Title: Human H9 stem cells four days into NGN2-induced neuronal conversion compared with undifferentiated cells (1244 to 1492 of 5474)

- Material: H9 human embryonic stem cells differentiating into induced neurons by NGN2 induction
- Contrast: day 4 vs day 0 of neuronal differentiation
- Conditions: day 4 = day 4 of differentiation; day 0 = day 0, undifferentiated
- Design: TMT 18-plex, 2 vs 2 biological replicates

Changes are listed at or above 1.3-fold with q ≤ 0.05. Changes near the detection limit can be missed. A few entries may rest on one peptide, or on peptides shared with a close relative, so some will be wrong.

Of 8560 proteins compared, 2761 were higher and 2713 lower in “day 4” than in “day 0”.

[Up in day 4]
Symbol	Protein	Fold change	Replicates agreeing
GSTZ1	Isoform of O43708, Maleylacetoacetate isomerase	2.9x	2/2
CLMN	Calmin	2.9x	2/2
NDRG2	Protein NDRG2	2.9x	2/2
LRRC8D	Volume-regulated anion channel subunit LRRC8D	2.9x	2/2
CIRBP	Cold-inducible RNA-binding protein	2.9x	2/2
VPS26B	Vacuolar protein sorting-associated protein 26B	2.9x	2/2
RAB29	Ras-related protein Rab-7L1	2.9x	2/2
ROR2	Tyrosine-protein kinase transmembrane receptor ROR2	2.9x	2/2
UGT3A1	UDP-glucuronosyltransferase 3A1	2.9x	2/2
SPRY1	Protein sprouty homolog 1	2.9x	2/2
ZNF76	Zinc finger protein 76	2.9x	2/2
FYN	Tyrosine-protein kinase Fyn	2.9x	2/2
CNTN2	Contactin-2	2.9x	2/2
RNFT1	E3 ubiquitin-protein ligase RNFT1	2.9x	2/2
FRMD6	FERM domain-containing protein 6	2.9x	2/2
GALK1	Galactokinase	2.8x	2/2
ZFTA	Zinc finger translocation-associated protein	2.8x	2/2
PPP1R12B	Protein phosphatase 1 regulatory subunit 12B	2.8x	2/2
PORCN	Protein-serine O-palmitoleoyltransferase porcupine	2.8x	2/2
SMARCD3	SWI/SNF-related matrix-associated actin-dependent regulator of chromatin subfamily D member 3	2.8x	2/2
PLCD1	1-phosphatidylinositol 4,5-bisphosphate phosphodiesterase delta-1	2.8x	2/2
PSD3	PH and SEC7 domain-containing protein 3	2.8x	2/2
SLC1A4	Neutral amino acid transporter A	2.8x	2/2
OGFRL1	Opioid growth factor receptor-like protein 1	2.8x	2/2
DERA	Deoxyribose-phosphate aldolase	2.8x	2/2
MN1	Transcriptional activator MN1	2.8x	2/2
CTSL	Procathepsin L	2.8x	2/2
FBXO22	F-box only protein 22	2.8x	2/2
LRRC57	Leucine-rich repeat-containing protein 57	2.8x	2/2
ARB2A	Cotranscriptional regulator ARB2A	2.8x	2/2
NEK7	Serine/threonine-protein kinase Nek7	2.8x	2/2
FMR1	Fragile X messenger ribonucleoprotein 1	2.8x	2/2
NRCAM	Neuronal cell adhesion molecule	2.8x	2/2
SUSD5	Sushi domain-containing protein 5	2.8x	2/2
SIPA1L3	Signal-induced proliferation-associated 1-like protein 3	2.8x	2/2
FBXL2	F-box/LRR-repeat protein 2	2.8x	2/2
HSPA12B	Heat shock 70 kDa protein 12B	2.8x	2/2
MIB2	E3 ubiquitin-protein ligase MIB2	2.8x	2/2
BBS2	BBSome complex member BBS2	2.8x	2/2
CYB5R4	Cytochrome b5 reductase 4	2.8x	2/2
ASMTL	Probable bifunctional dTTP/UTP pyrophosphatase/methyltransferase protein	2.8x	2/2
SCML2	Sex comb on midleg-like protein 2	2.8x	2/2
FGD4	FYVE, RhoGEF and PH domain-containing protein 4	2.8x	2/2
GALC	Galactocerebrosidase	2.8x	2/2
TSC22D4	TSC22 domain family protein 4	2.8x	2/2
ANO6	Anoctamin-6	2.8x	2/2
MEF2A	Myocyte-specific enhancer factor 2A	2.8x	2/2
SH3GL2	Endophilin-A1	2.8x	2/2
CASZ1	Zinc finger protein castor homolog 1	2.8x	2/2
PHPT1	14 kDa phosphohistidine phosphatase	2.8x	2/2
EPS8	Epidermal growth factor receptor kinase substrate 8	2.8x	2/2
BEND5	BEN domain-containing protein 5	2.8x	2/2
SYT7	Synaptotagmin-7	2.8x	2/2
GGH	Gamma-glutamyl hydrolase	2.8x	2/2
STXBP1	Syntaxin-binding protein 1	2.8x	2/2
FOXK1	Forkhead box protein K1	2.8x	2/2
SMUG1	Single-strand selective monofunctional uracil DNA glycosylase	2.7x	2/2
IFIT5	Interferon-induced protein with tetratricopeptide repeats 5	2.7x	2/2
ARHGEF12	Rho guanine nucleotide exchange factor 12	2.7x	2/2
XKR6	XK-related protein 6	2.7x	2/2
PTPRA	Receptor-type tyrosine-protein phosphatase alpha	2.7x	2/2
MEA1	Male-enhanced antigen 1	2.7x	2/2
GRIA3	Glutamate receptor 3	2.7x	2/2
OTC	Ornithine transcarbamylase, mitochondrial	2.7x	2/2
CHMP2A	Charged multivesicular body protein 2a	2.7x	2/2
CCDC93	Coiled-coil domain-containing protein 93	2.7x	2/2
CPVL	Probable serine carboxypeptidase CPVL	2.7x	2/2
FARP1	FERM, ARHGEF and pleckstrin domain-containing protein 1	2.7x	2/2
DPY19L4	Probable C-mannosyltransferase DPY19L4	2.7x	2/2
PDE1C	Dual specificity calcium/calmodulin-dependent 3',5'-cyclic nucleotide phosphodiesterase 1C	2.7x	2/2
MICAL1	[F-actin]-monooxygenase MICAL1	2.7x	2/2
STMN2	Stathmin-2	2.7x	2/2
NAXD	ATP-dependent (S)-NAD(P)H-hydrate dehydratase	2.7x	2/2
IDS	Iduronate 2-sulfatase	2.7x	2/2
P2RX3	P2X purinoceptor 3	2.7x	2/2
GDI1	Rab GDP dissociation inhibitor alpha	2.7x	2/2
B3GAT3	Galactosylgalactosylxylosylprotein 3-beta-glucuronosyltransferase 3	2.7x	2/2
ABCB1	ATP-dependent translocase ABCB1	2.7x	2/2
ENTPD5	Nucleoside diphosphate phosphatase ENTPD5	2.7x	2/2
PRDX4	Peroxiredoxin-4	2.7x	2/2
TBCEL	Tubulin-specific chaperone cofactor E-like protein	2.7x	2/2
SYNJ1	Synaptojanin-1	2.7x	2/2
ANKRD13D	Ankyrin repeat domain-containing protein 13D	2.7x	2/2
ANKRD13A	Ankyrin repeat domain-containing protein 13A	2.7x	2/2
CCP110	Centriolar coiled-coil protein of 110 kDa	2.7x	2/2
CHST8	Carbohydrate sulfotransferase 8	2.7x	2/2
PAN2	PAN2-PAN3 deadenylation complex catalytic subunit PAN2	2.7x	2/2
ALPP	Alkaline phosphatase, placental type	2.7x	2/2
FRS2	Fibroblast growth factor receptor substrate 2	2.7x	2/2
FMNL2	Formin-like protein 2	2.7x	2/2
CSAD	Cysteine sulfinic acid decarboxylase	2.7x	2/2
AGAP3	Arf-GAP with GTPase, ANK repeat and PH domain-containing protein 3	2.7x	2/2
MYO10	Unconventional myosin-X	2.7x	2/2
CERCAM	Inactive glycosyltransferase 25 family member 3	2.7x	2/2
KLHL42	Kelch-like protein 42	2.7x	2/2
SOS2	Son of sevenless homolog 2	2.7x	2/2
TP53I13	Tumor protein p53-inducible protein 13	2.7x	2/2
CLGN	Calmegin	2.7x	2/2
SPIRE2	Protein spire homolog 2	2.7x	2/2
EDEM3	ER degradation-enhancing alpha-mannosidase-like protein 3	2.7x	2/2
MOCS2	Molybdopterin synthase catalytic subunit	2.7x	2/2
NUDT19	Acyl-coenzyme A diphosphatase NUDT19	2.7x	2/2
CRYBG3	Very large A-kinase anchor protein	2.7x	2/2
ITGB1BP1	Integrin beta-1-binding protein 1	2.7x	2/2
LANCL1	Glutathione S-transferase LANCL1	2.7x	2/2
NBDY	Negative regulator of P-body association	2.7x	2/2
WFIKKN1	WAP, Kazal, immunoglobulin, Kunitz and NTR domain-containing protein 1	2.7x	2/2
HOOK3	Protein Hook homolog 3	2.7x	2/2
ZDHHC3	Palmitoyltransferase ZDHHC3	2.6x	2/2
PTPN3	Tyrosine-protein phosphatase non-receptor type 3	2.6x	2/2
LYSMD1	LysM and putative peptidoglycan-binding domain-containing protein 1	2.6x	2/2
FGGY	FGGY carbohydrate kinase domain-containing protein	2.6x	2/2
TAPT1	Transmembrane anterior posterior transformation protein 1 homolog	2.6x	2/2
NT5DC2	5'-nucleotidase domain-containing protein 2	2.6x	2/2
LPGAT1	Acyl-CoA:lysophosphatidylglycerol acyltransferase 1	2.6x	2/2
GNPDA2	Glucosamine-6-phosphate deaminase 2	2.6x	2/2
RUNX1T1	Protein CBFA2T1	2.6x	2/2
LPIN3	Phosphatidate phosphatase LPIN3	2.6x	2/2
NUTF2	Nuclear transport factor 2	2.6x	2/2
CAMK2D	Calcium/calmodulin-dependent protein kinase type II subunit delta	2.6x	2/2
HYCC2	Hyccin 2	2.6x	2/2
ADCY6	Adenylate cyclase type 6	2.6x	2/2
PCDHGC3	Protocadherin gamma-C3	2.6x	2/2
HEMK2	Methyltransferase HEMK2	2.6x	2/2

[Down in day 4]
Gene name	Protein	Fold change	Replicates agreeing
CLUH	Clustered mitochondria protein homolog	2.6x	2/2
FASN	Fatty acid synthase	2.6x	2/2
IGLON5	IgLON family member 5	2.6x	2/2
CNKSR2	Connector enhancer of kinase suppressor of ras 2	2.6x	2/2
SMS	Spermine synthase	2.6x	2/2
RECQL4	ATP-dependent DNA helicase Q4	2.6x	2/2
KANK1	KN motif and ankyrin repeat domain-containing protein 1	2.6x	2/2
LGALS3BP	Galectin-3-binding protein	2.6x	2/2
ZDHHC20	Palmitoyltransferase ZDHHC20	2.6x	2/2
BOK	Bcl-2-related ovarian killer protein	2.6x	2/2
SUB1	Activated RNA polymerase II transcriptional coactivator p15	2.6x	2/2
HOOK1	Protein Hook homolog 1	2.6x	2/2
TRMT1	tRNA (guanine(26)-N(2))-dimethyltransferase	2.6x	2/2
MASTL	Serine/threonine-protein kinase greatwall	2.6x	2/2
MRM1	rRNA methyltransferase 1, mitochondrial	2.6x	2/2
R3HDM4	R3H domain-containing protein 4	2.6x	2/2
BCAR1	Breast cancer anti-estrogen resistance protein 1	2.6x	2/2
TRIM11	E3 ubiquitin-protein ligase TRIM11	2.6x	2/2
PSAT1	Phosphoserine aminotransferase	2.6x	2/2
TMEM163	Transmembrane protein 163	2.6x	2/2
PWP1	Periodic tryptophan protein 1 homolog	2.6x	2/2
NDUFAF7	Protein arginine methyltransferase NDUFAF7, mitochondrial	2.6x	2/2
TTC27	Tetratricopeptide repeat protein 27	2.6x	2/2
RTKN	Rhotekin	2.6x	2/2
SEMA4D	Semaphorin-4D	2.6x	2/2
DAXX	Death domain-associated protein 6	2.6x	2/2
PCDHGB7	Protocadherin gamma-B7	2.6x	2/2
ESF1	ESF1 homolog	2.6x	2/2
TLK1	Serine/threonine-protein kinase tousled-like 1	2.6x	2/2
PRKCZ	Protein kinase C zeta type	2.6x	2/2
PEX26	Peroxisome assembly protein 26	2.6x	2/2
APOBEC3C	DNA dC->dU-editing enzyme APOBEC-3C	2.6x	2/2
NUP35	Nucleoporin NUP35	2.6x	2/2
DHX33	ATP-dependent RNA helicase DHX33	2.6x	2/2
FBXL6	F-box/LRR-repeat protein 6	2.6x	2/2
PIK3CD	Phosphatidylinositol 4,5-bisphosphate 3-kinase catalytic subunit delta isoform	2.6x	2/2
SNAPC4	snRNA-activating protein complex subunit 4	2.5x	2/2
BLM	RecQ-like DNA helicase BLM	2.5x	2/2
ALAS1	5-aminolevulinate synthase, non-specific, mitochondrial	2.5x	2/2
HSD17B4	Peroxisomal multifunctional enzyme type 2	2.5x	2/2
BRINP1	BMP/retinoic acid-inducible neural-specific protein 1	2.5x	2/2
PFKP	ATP-dependent 6-phosphofructokinase, platelet type	2.5x	2/2
GNL3	Guanine nucleotide-binding protein-like 3	2.5x	2/2
DZIP3	E3 ubiquitin-protein ligase DZIP3	2.5x	2/2
TICRR	Treslin	2.5x	2/2
BPTF	Nucleosome-remodeling factor subunit BPTF	2.5x	2/2
SBK1	Serine/threonine-protein kinase SBK1	2.5x	2/2
PLBD1	Phospholipase B-like 1	2.5x	2/2
SINHCAF	SIN3-HDAC complex-associated factor	2.5x	2/2
CHM	Rab proteins geranylgeranyltransferase component A 1	2.5x	2/2
ZDHHC22	Palmitoyltransferase ZDHHC22	2.5x	2/2
HLTF	Helicase-like transcription factor	2.5x	2/2
ITGB4	Integrin beta-4	2.5x	2/2
FAM241B	Protein FAM241B	2.5x	2/2
SUMO1	Small ubiquitin-related modifier 1	2.5x	2/2
TARS1	Threonine--tRNA ligase 1, cytoplasmic	2.5x	2/2
SRFBP1	Serum response factor-binding protein 1	2.5x	2/2
RIMS4	Regulating synaptic membrane exocytosis protein 4	2.5x	2/2
PRORP	Mitochondrial ribonuclease P catalytic subunit	2.5x	2/2
ZMYND19	Zinc finger MYND domain-containing protein 19	2.5x	2/2
PTPRJ	Receptor-type tyrosine-protein phosphatase eta	2.5x	2/2
TIMM17A	Mitochondrial import inner membrane translocase subunit Tim17-A	2.5x	2/2
ARMC6	Armadillo repeat-containing protein 6	2.5x	2/2
CRIPT	Cysteine-rich PDZ-binding protein	2.5x	2/2
JAK1	Tyrosine-protein kinase JAK1	2.5x	2/2
DDX54	ATP-dependent RNA helicase DDX54	2.5x	2/2
TRIM24	Transcription intermediary factor 1-alpha	2.5x	2/2
NEU3	Sialidase-3	2.5x	2/2
RPUSD2	Pseudouridylate synthase RPUSD2	2.5x	2/2
S100A11	Protein S100-A11	2.5x	2/2
CDCA3	Cell division cycle-associated protein 3	2.5x	2/2
RFWD3	E3 ubiquitin-protein ligase RFWD3	2.5x	2/2
ARHGAP27	Rho GTPase-activating protein 27	2.5x	2/2
POLR1E	DNA-directed RNA polymerase I subunit RPA49	2.5x	2/2
SAPCD2	Suppressor APC domain-containing protein 2	2.5x	2/2
ZHX2	Zinc fingers and homeoboxes protein 2	2.5x	2/2
ABCC5	ATP-binding cassette sub-family C member 5	2.5x	2/2
PLXNB1	Plexin-B1	2.5x	2/2
CHPF	Chondroitin sulfate synthase 2	2.5x	2/2
AATF	Protein AATF	2.5x	2/2
PPAN	Suppressor of SWI4 1 homolog	2.5x	2/2
SCD	Stearoyl-CoA desaturase	2.5x	2/2
ORMDL1	ORM1-like protein 1	2.5x	2/2
SHCBP1	SHC SH2 domain-binding protein 1	2.5x	2/2
KBTBD8	Kelch repeat and BTB domain-containing protein 8	2.5x	2/2
PUS7	Pseudouridylate synthase 7 homolog	2.5x	2/2
CLU	Clusterin	2.5x	2/2
APOE	Apolipoprotein E	2.5x	2/2
NHP2	H/ACA ribonucleoprotein complex subunit 2	2.5x	2/2
MMP14	Matrix metalloproteinase-14	2.5x	2/2
ZNF687	Zinc finger protein 687	2.5x	2/2
SNAPC2	snRNA-activating protein complex subunit 2	2.5x	2/2
SMPD4	Sphingomyelin phosphodiesterase 4	2.5x	2/2
PWP2	Periodic tryptophan protein 2 homolog	2.5x	2/2
TULP3	Tubby-related protein 3	2.5x	2/2
SKA2	Spindle and kinetochore-associated protein 2	2.5x	2/2
ZNF106	Zinc finger protein 106	2.5x	2/2
IRF2BPL	Probable E3 ubiquitin-protein ligase IRF2BPL	2.5x	2/2
PNP	Purine nucleoside phosphorylase	2.5x	2/2
RPL21	Large ribosomal subunit protein eL21	2.5x	2/2
TPBG	Trophoblast glycoprotein	2.5x	2/2
LRRN1	Leucine-rich repeat neuronal protein 1	2.5x	2/2
DDX55	ATP-dependent RNA helicase DDX55	2.4x	2/2
MGAT5B	Alpha-1,6-mannosylglycoprotein 6-beta-N-acetylglucosaminyltransferase B	2.4x	2/2
RANGAP1	Ran GTPase-activating protein 1	2.4x	2/2
DDX52	Probable ATP-dependent RNA helicase DDX52	2.4x	2/2
CLK4	Dual specificity protein kinase CLK4	2.4x	2/2
MAGED4	Melanoma-associated antigen D4	2.4x	2/2
RAB31	Ras-related protein Rab-31	2.4x	2/2
NUFIP1	FMR1-interacting protein NUFIP1	2.4x	2/2
DTX2	Probable E3 ubiquitin-protein ligase DTX2	2.4x	2/2
ARGLU1	Arginine and glutamate-rich protein 1	2.4x	2/2
REXO2	Oligoribonuclease, mitochondrial	2.4x	2/2
ANKZF1	tRNA endonuclease ANKZF1	2.4x	2/2
EMG1	Ribosomal RNA small subunit methyltransferase NEP1	2.4x	2/2
EXO1	Exonuclease 1	2.4x	2/2
AMMECR1	Nuclear protein AMMECR1	2.4x	2/2
ZNF622	Cytoplasmic 60S subunit biogenesis factor ZNF622	2.4x	2/2
CENPU	Centromere protein U	2.4x	2/2
MAP4K3	Mitogen-activated protein kinase kinase kinase kinase 3	2.4x	2/2
PES1	Pescadillo homolog	2.4x	2/2
LARP4	La-related protein 4	2.4x	2/2
RASSF3	Ras association domain-containing protein 3	2.4x	2/2
HJURP	Holliday junction recognition protein	2.4x	2/2
NUFIP2	FMR1-interacting protein NUFIP2	2.4x	2/2